== Dyrk1b (Dual specificity tyrosine-phosphorylation-regulated kinase 1B) in Mus musculus ==

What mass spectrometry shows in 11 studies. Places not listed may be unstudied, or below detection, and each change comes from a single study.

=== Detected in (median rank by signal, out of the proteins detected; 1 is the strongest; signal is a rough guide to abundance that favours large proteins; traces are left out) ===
* brain | #3800 of 8400 (2 studies, 800 to 6800)
* testis | #3600 of 7200 (3 studies, 3300 to 4800)
* striatum | #4400 of 7800 (1 study)
* lung | #5600 of 8800 (2 studies, 4600 to 6700)
* cortical neurons | #5600 of 8600 (1 study)

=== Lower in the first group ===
* voluntary wheel running vs sedentary, female mice at ZT4, in biceps femoris muscle of young mice: 1.8-fold (n=3)

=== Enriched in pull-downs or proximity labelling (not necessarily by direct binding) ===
* PSD95-TurboID in stratum radiatum vs control TurboID, in biotinylated proteins captured from hippocampal CA1 of mice: quantified only in Stratum radiatum (n=4)